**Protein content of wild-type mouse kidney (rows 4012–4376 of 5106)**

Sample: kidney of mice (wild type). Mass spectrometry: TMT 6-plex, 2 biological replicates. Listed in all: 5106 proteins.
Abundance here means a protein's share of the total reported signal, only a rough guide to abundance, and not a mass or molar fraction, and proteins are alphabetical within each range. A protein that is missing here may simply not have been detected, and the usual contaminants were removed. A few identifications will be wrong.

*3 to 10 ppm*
gene	protein
Abcd1	ATP-binding cassette sub-family D member 1
Abi1	Abl interactor 1
Acacb	Acetyl-CoA carboxylase 2
Acot6	Acyl-coenzyme A thioesterase 6
Acot7	Cytosolic acyl coenzyme A thioester hydrolase
Aebp1	Adipocyte enhancer-binding protein 1
Afmid	Kynurenine formamidase
Aga	N(4)-(beta-N-acetylglucosaminyl)-L-asparaginase
Agap3	Arf-GAP with GTPase, ANK repeat and PH domain-containing protein 3
Ahsa2	Activator of 90 kDa heat shock protein ATPase homolog 2
Akap1	A-kinase anchor protein 1, mitochondrial
Amfr	E3 ubiquitin-protein ligase AMFR
Anapc5	Anaphase-promoting complex subunit 5
Ankrd40	Ankyrin repeat domain-containing protein 40
Anks3	Ankyrin repeat and SAM domain-containing protein 3
Ap1g2	AP-1 complex subunit gamma-like 2
Ap4b1	AP-4 complex subunit beta-1
Apoa5	Apolipoprotein A-V
Aqp4	Aquaporin-4
Arf1	ADP-ribosylation factor 1
Arfgap1	ADP-ribosylation factor GTPase-activating protein 1
Arfgap2	ADP-ribosylation factor GTPase-activating protein 2
Arhgap21	Rho GTPase-activating protein 21
Arhgap29	Rho GTPase-activating protein 29
Arhgap32	Rho GTPase-activating protein 32
Arhgef5	Rho guanine nucleotide exchange factor 5
Asap2	Arf-GAP with SH3 domain, ANK repeat and PH domain-containing protein 2
Atp2a1	Sarcoplasmic/endoplasmic reticulum calcium ATPase 1
Atp4a	Potassium-transporting ATPase alpha chain 1
Atp6ap2	Renin receptor
Atp6v0a2	V-type proton ATPase 116 kDa subunit a 2
B4gat1	Beta-1,4-glucuronyltransferase 1
Basp1	Brain acid soluble protein 1
Baz1b	Tyrosine-protein kinase BAZ1B
Bbox1	Gamma-butyrobetaine dioxygenase
Bcar1	Breast cancer anti-estrogen resistance protein 1
Bcat1	Branched-chain-amino-acid aminotransferase, cytosolic
Bicd2	Protein bicaudal D homolog 2
Bloc1s4	Biogenesis of lysosome-related organelles complex 1 subunit 4
Bloc1s5	Biogenesis of lysosome-related organelles complex 1 subunit 5
Bltp3b	Bridge-like lipid transfer protein family member 3B
Bmpr2	Bone morphogenetic protein receptor type-2
Bnip3	BCL2/adenovirus E1B 19 kDa protein-interacting protein 3
Borcs7	BLOC-1-related complex subunit 7
Cacna2d1	Voltage-dependent calcium channel subunit alpha-2/delta-1
Cactin	Splicing factor Cactin
Camk2g	Calcium/calmodulin-dependent protein kinase type II subunit gamma
Capn5	Calpain-5
Cbx5	Chromobox protein homolog 5
Ccdc186	Coiled-coil domain-containing protein 186
Ccdc51	Mitochondrial potassium channel
Cdc34	Ubiquitin-conjugating enzyme E2 R1
Cdk2	Cyclin-dependent kinase 2
Cdk6	Cyclin-dependent kinase 6
Cdkn1b	Cyclin-dependent kinase inhibitor 1B
Cds2	Phosphatidate cytidylyltransferase 2
Cebpzos	Protein CEBPZOS
Celf2	CUGBP Elav-like family member 2
Ces2e	Pyrethroid hydrolase Ces2e
Cfdp1	Craniofacial development protein 1
Champ1	Chromosome alignment-maintaining phosphoprotein 1
Chmp7	Charged multivesicular body protein 7
Clasp2	CLIP-associating protein 2
Clcn4	H(+)/Cl(-) exchange transporter 4
Clcnkb	Chloride channel protein ClC-Kb
Clock	Circadian locomoter output cycles protein kaput
Cnbp	CCHC-type zinc finger nucleic acid binding protein
Cnnm3	Metal transporter CNNM3
Cnnm4	Metal transporter CNNM4
Col4a1	Collagen alpha-1(IV) chain
Col4a2	Collagen alpha-2(IV) chain
Col6a2	Collagen alpha-2(VI) chain
Comp	Cartilage oligomeric matrix protein
Cpsf3	Cleavage and polyadenylation specificity factor subunit 3
Crebbp	Histone lysine acetyltransferase CREBBP
Creg1	Protein CREG1
Crlf3	Cytokine receptor-like factor 3
Csnk1g3	Casein kinase I isoform gamma-3
Cwc27	Spliceosome-associated protein CWC27 homolog
Cx3cl1	Fractalkine
Cyb5r4	Cytochrome b5 reductase 4
Cybc1	Cytochrome b-245 chaperone 1
Cyp2a5	Cytochrome P450 2A5
Cyp2d11	Cytochrome P450 2D11
Dda1	DET1- and DDB1-associated protein 1
Ddo	D-aspartate oxidase
Ddrgk1	DDRGK domain-containing protein 1
Ddx47	Probable ATP-dependent RNA helicase DDX47
Depdc7	DEP domain-containing protein 7
Dgat1	Diacylglycerol O-acyltransferase 1
Dhdh	Trans-1,2-dihydrobenzene-1,2-diol dehydrogenase
Dmap1	DNA methyltransferase 1-associated protein 1
Dmxl2	DmX-like protein 2
Dnah17	Dynein axonemal heavy chain 17
Dnah3	Dynein axonemal heavy chain 3
Dnaja4	DnaJ homolog subfamily A member 4
Dohh	Deoxyhypusine hydroxylase
Dop1a	Protein DOP1A
Dop1b	Protein DOP1B
Dpf2	Zinc finger protein ubi-d4
Dpp9	Dipeptidyl peptidase 9
Eef1a2	Elongation factor 1-alpha 2
Eef1d	Elongation factor 1-delta
Elmo2	Engulfment and cell motility protein 2
Emc10	ER membrane protein complex subunit 10
Eml1	Echinoderm microtubule-associated protein-like 1
Eml3	Echinoderm microtubule-associated protein-like 3
Eno2	Gamma-enolase
Ep300	Histone acetyltransferase p300
Ephb4	Ephrin type-B receptor 4
Erg28	Ergosterol biosynthetic protein 28 homolog
Evi5	Ecotropic viral integration site 5 protein
Exoc3l4	Exocyst complex component 3-like protein 4
F2	Prothrombin
Fads1	Acyl-CoA (8-3)-desaturase
Faim	Fas apoptotic inhibitory molecule 1
Fam13a	Protein FAM13A
Fastkd5	FAST kinase domain-containing protein 5, mitochondrial
Fbxo38	F-box only protein 38
Fen1	Flap endonuclease 1
Fermt3	Fermitin family homolog 3
Fgd4	FYVE, RhoGEF and PH domain-containing protein 4
Fhip2a	FHF complex subunit HOOK interacting protein 2A
Fkbp10	Peptidyl-prolyl cis-trans isomerase FKBP10
Fmo5	Flavin-containing monooxygenase 5
Fndc3a	Fibronectin type-III domain-containing protein 3A
Gab2	GRB2-associated-binding protein 2
Ganab	Neutral alpha-glucosidase AB
Gatad2a	Transcriptional repressor p66 alpha
Gdpgp1	GDP-D-glucose phosphorylase 1
Ggh	Gamma-glutamyl hydrolase
Gnaz	Guanine nucleotide-binding protein G(z) subunit alpha
Gnl3	Guanine nucleotide-binding protein-like 3
Gnpat	Dihydroxyacetone phosphate acyltransferase
Golga1	Golgin subfamily A member 1
Gorasp1	Golgi reassembly-stacking protein 1
Gpat3	Glycerol-3-phosphate acyltransferase 3
Gpkow	G-patch domain and KOW motifs-containing protein
Gsdme	Gasdermin-E
Gstm6	Glutathione S-transferase Mu 6
Gtf2h4	General transcription factor IIH subunit 4
Gtf3c2	General transcription factor 3C polypeptide 2
Hacd2	Very-long-chain (3R)-3-hydroxyacyl-CoA dehydratase 2
Heatr3	HEAT repeat-containing protein 3
Herc4	Probable E3 ubiquitin-protein ligase HERC4
Hhatl	Protein-cysteine N-palmitoyltransferase HHAT-like protein
Hif1an	Hypoxia-inducible factor 1-alpha inhibitor
Hkdc1	Hexokinase HKDC1
Hnf1b	Hepatocyte nuclear factor 1-beta
Hnmt	Histamine N-methyltransferase
Hpf1	Histone PARylation factor 1
Hs6st1	Heparan-sulfate 6-O-sulfotransferase 1
Ifi211	Interferon-activable protein 211
Ift20	Intraflagellar transport protein 20 homolog
Ift52	Intraflagellar transport protein 52 homolog
Igf2bp2	Insulin-like growth factor 2 mRNA-binding protein 2
Igfbp4	Insulin-like growth factor-binding protein 4
Igfbp5	Insulin-like growth factor-binding protein 5
Ilvbl	2-hydroxyacyl-CoA lyase 2
Immt	MICOS complex subunit Mic60
Inpp5b	Type II inositol 1,4,5-trisphosphate 5-phosphatase
Inppl1	Phosphatidylinositol 3,4,5-trisphosphate 5-phosphatase 2
Ints10	Integrator complex subunit 10
Irak1	Interleukin-1 receptor-associated kinase 1
Irf2bpl	Probable E3 ubiquitin-protein ligase IRF2BPL
Itfg2	KICSTOR complex protein ITFG2
Itga8	Integrin alpha-8
Jmjd1c	Probable JmjC domain-containing histone demethylation protein 2C
Kansl3	KAT8 regulatory NSL complex subunit 3
Kdf1	Keratinocyte differentiation factor 1
Kdm5c	Lysine-specific demethylase 5C
Kiaa2013	Uncharacterized protein KIAA2013
Kif16b	Kinesin-like protein KIF16B
Kif3a	Kinesin-like protein KIF3A
Lama5	Laminin subunit alpha-5
Lamb2	Laminin subunit beta-2
Ldah	Lipid droplet-associated hydrolase
Lemd2	LEM domain-containing protein 2
Lemd3	Inner nuclear membrane protein Man1
Lgalsl	Galectin-related protein
Lims2	LIM and senescent cell antigen-like-containing domain protein 2
Lrch3	DISP complex protein LRCH3
Ltbp4	Latent-transforming growth factor beta-binding protein 4
Lyar	Cell growth-regulating nucleolar protein
Lyrm7	Complex III assembly factor LYRM7
Lzts2	Leucine zipper putative tumor suppressor 2
Macf1	Microtubule-actin cross-linking factor 1, isoforms 1/2/3/4
Magi3	Membrane-associated guanylate kinase, WW and PDZ domain-containing protein 3
Map3k4	Mitogen-activated protein kinase kinase kinase 4
Marchf6	E3 ubiquitin-protein ligase MARCHF6
Mbnl2	Muscleblind-like protein 2
Men1	Menin
Mertk	Tyrosine-protein kinase Mer
Mettl2	tRNA N(3)-cytidine methyltransferase METTL2
Micu3	Calcium uptake protein 3, mitochondrial
Mkln1	Muskelin
Mmgt1	ER membrane protein complex subunit 5
Mndal	Myeloid cell nuclear differentiation antigen-like protein
Morc3	MORC family CW-type zinc finger protein 3
Mphosph10	U3 small nucleolar ribonucleoprotein protein MPP10
Mppe1	Metallophosphoesterase 1
Mrpl23	Large ribosomal subunit protein uL23m
Mrpl54	Large ribosomal subunit protein mL54
Mrs2	Magnesium transporter MRS2 homolog, mitochondrial
mt-Nd3	NADH-ubiquinone oxidoreductase chain 3
Mtmr9	Myotubularin-related protein 9
Myo18a	Unconventional myosin-XVIIIa
Myo1g	Unconventional myosin-Ig
Naa20	N-alpha-acetyltransferase 20
Naa35	N-alpha-acetyltransferase 35, NatC auxiliary subunit
Nat10	RNA cytidine acetyltransferase
Nbea	Neurobeachin
Ncam1	Neural cell adhesion molecule 1
Ndel1	Nuclear distribution protein nudE-like 1
Ndufaf6	NADH dehydrogenase (ubiquinone) complex I, assembly factor 6
Nectin3	Nectin-3
Nherf4	Na(+)/H(+) exchange regulatory cofactor NHE-RF4
Nkiras2	NF-kappa-B inhibitor-interacting Ras-like protein 2
Nme7	Nucleoside diphosphate kinase homolog 7
Nop16	Nucleolar protein 16
Nosip	Nitric oxide synthase-interacting protein
Npc1	NPC intracellular cholesterol transporter 1
Nphs1	Nephrin
Nrbp2	Nuclear receptor-binding protein 2
Ntn1	Netrin-1
Nubp2	Cytosolic Fe-S cluster assembly factor NUBP2
Obp1b	Odorant-binding protein 1b
Ocln	Occludin
Ogfod3	2-oxoglutarate and iron-dependent oxygenase domain-containing protein 3
Orm2	Alpha-1-acid glycoprotein 2
Os9	Protein OS-9
Pak1	Serine/threonine-protein kinase PAK 1
Pan3	PAN2-PAN3 deadenylation complex subunit Pan3
Pcyox1l	Prenylcysteine oxidase 1-like
Pdcd11	Protein RRP5 homolog
Pex1	Peroxisomal ATPase PEX1
Pex26	Peroxisome assembly protein 26
Pex3	Peroxisomal biogenesis factor 3
Pfdn6	Prefoldin subunit 6
Pfkfb2	6-phosphofructo-2-kinase/fructose-2,6-bisphosphatase 2
Pigo	GPI ethanolamine phosphate transferase 3, catalytic subunit
Pin1	Peptidyl-prolyl cis-trans isomerase NIMA-interacting 1
Pip5k1a	Phosphatidylinositol 4-phosphate 5-kinase type-1 alpha
Plxnd1	Plexin-D1
Pnpla2	Patatin-like phospholipase domain-containing protein 2
Polr2d	DNA-directed RNA polymerase II subunit RPB4
Polr2l	DNA-directed RNA polymerases I, II, and III subunit RPABC5
Ppp1r12b	Protein phosphatase 1 regulatory subunit 12B
Ppp1r14b	Protein phosphatase 1 regulatory subunit 14B
Ppp1r1b	Protein phosphatase 1 regulatory subunit 1B
Ppp2ca	Serine/threonine-protein phosphatase 2A catalytic subunit alpha isoform
Ppt2	Lysosomal thioesterase PPT2
Ppwd1	Peptidylprolyl isomerase domain and WD repeat-containing protein 1
Prkdc	DNA-dependent protein kinase catalytic subunit
Pth1r	Parathyroid hormone/parathyroid hormone-related peptide receptor
Ptpn12	Tyrosine-protein phosphatase non-receptor type 12
Ptpn13	Tyrosine-protein phosphatase non-receptor type 13
Ptprj	Receptor-type tyrosine-protein phosphatase eta
Pum2	Pumilio homolog 2
Q8C3W1	Uncharacterized protein C1orf198 homolog
Rab4b	Ras-related protein Rab-4B
Rad23a	UV excision repair protein RAD23 homolog A
Ranbp9	Ran-binding protein 9
Rbks	Ribokinase
Rbm26	RNA-binding protein 26
Retn	Resistin
Rhbdf1	Inactive rhomboid protein 1
Rhot2	Mitochondrial Rho GTPase 2
Rint1	RAD50-interacting protein 1
Rnf25	E3 ubiquitin-protein ligase RNF25
Rpp30	Ribonuclease P protein subunit p30
Rps6ka5	Ribosomal protein S6 kinase alpha-5
Rraga	Ras-related GTP-binding protein A
Rrm2	Ribonucleoside-diphosphate reductase subunit M2
Rrm2b	Ribonucleoside-diphosphate reductase subunit M2 B
Rufy3	Protein RUFY3
Sash1	SAM and SH3 domain-containing protein 1
Sdsl	Serine dehydratase-like
Sema4b	Semaphorin-4B
Serac1	Protein SERAC1
Setd7	Histone-lysine N-methyltransferase SETD7
Sf3b5	Splicing factor 3B subunit 5
Sftpb	Pulmonary surfactant-associated protein B
Sh3bp4	SH3 domain-binding protein 4
Sh3bp5	SH3 domain-binding protein 5
Shtn1	Shootin-1
Slc13a2	Solute carrier family 13 member 2
Slc22a22	Solute carrier family 22 member 22
Slc22a4	Solute carrier family 22 member 4
Slc25a25	Mitochondrial adenyl nucleotide antiporter SLC25A25
Slc26a4	Pendrin
Slc39a7	Zinc transporter SLC39A7
Slc44a3	Choline transporter-like protein 3
Slc51b	Organic solute transporter subunit beta
Slc7a5	Large neutral amino acids transporter small subunit 1
Smim24	Small integral membrane protein 24
Smim8	Small integral membrane protein 8
Smtn	Smoothelin
Snrpb	Small nuclear ribonucleoprotein-associated protein B
Snrpf	Small nuclear ribonucleoprotein F
Snx14	Sorting nexin-14
Snx15	Sorting nexin-15
Sowahc	Ankyrin repeat domain-containing protein SOWAHC
Sp100	Nuclear autoantigen Sp-100
Spats2	Spermatogenesis-associated serine-rich protein 2
Specc1	Cytospin-B
Spns1	Protein spinster homolog 1
Srpk2	SRSF protein kinase 2
Srrm2	Serine/arginine repetitive matrix protein 2
Ssr3	Translocon-associated protein subunit gamma
Stat5a	Signal transducer and activator of transcription 5A
Stat6	Signal transducer and transcription activator 6
Steep1	STING ER exit protein
Stk11ip	Serine/threonine-protein kinase 11-interacting protein
Stradb	STE20-related kinase adapter protein beta
Synj1	Synaptojanin-1
Tada3	Transcriptional adapter 3
Taok2	Serine/threonine-protein kinase TAO2
Tbc1d17	TBC1 domain family member 17
Tcof1	Treacle protein
Tent4b	Terminal nucleotidyltransferase 4B
Terf2	Telomeric repeat-binding factor 2
Tgfbrap1	Transforming growth factor-beta receptor-associated protein 1
Thnsl1	Threonine synthase-like 1
Tjap1	Tight junction-associated protein 1
Tmco1	Calcium load-activated calcium channel
Tmem229a	Transmembrane protein 229A
Tmem256	Transmembrane protein 256
Tor1aip2	Torsin-1A-interacting protein 2
Trmt1	tRNA (guanine(26)-N(2))-dimethyltransferase
Trmt1l	tRNA (guanine(27)-N(2))-dimethyltransferase
Trrap	Transformation/transcription domain-associated protein
Tubb4a	Tubulin beta-4A chain
Tubgcp3	Gamma-tubulin complex component 3
Ube4b	Ubiquitin conjugation factor E4 B
Ubqln2	Ubiquilin-2
Ufl1	E3 UFM1-protein ligase 1
Ugt8	2-hydroxyacylsphingosine 1-beta-galactosyltransferase
Uqcc4	Ubiquinol-cytochrome c reductase complex assembly factor 4
Use1	Vesicle transport protein USE1
Usp25	Ubiquitin carboxyl-terminal hydrolase 25
Usp8	Ubiquitin carboxyl-terminal hydrolase 8
Utp6	U3 small nucleolar RNA-associated protein 6 homolog
Vcam1	Vascular cell adhesion protein 1
Vdr	Vitamin D3 receptor
Virma	Protein virilizer homolog
Vps37b	Vacuolar protein sorting-associated protein 37B
Vps37c	Vacuolar protein sorting-associated protein 37C
Vps41	Vacuolar protein sorting-associated protein 41 homolog
Vps8	Vacuolar protein sorting-associated protein 8 homolog
Wdr24	GATOR2 complex protein WDR24
Wdr26	WD repeat-containing protein 26
Wdr47	WD repeat-containing protein 47
Wfs1	Wolframin
Wwc1	Protein KIBRA
Wwc2	Protein WWC2
Xpot	Exportin-T
Xrcc4	DNA repair protein XRCC4
Yipf6	Protein YIPF6
Zbtb7a	Zinc finger and BTB domain-containing protein 7A
Zfpl1	Zinc finger protein-like 1
Zhx2	Zinc fingers and homeoboxes protein 2
Znf24	Zinc finger protein 24
Znf830	Zinc finger protein 830
Zng1	Zinc-regulated GTPase metalloprotein activator 1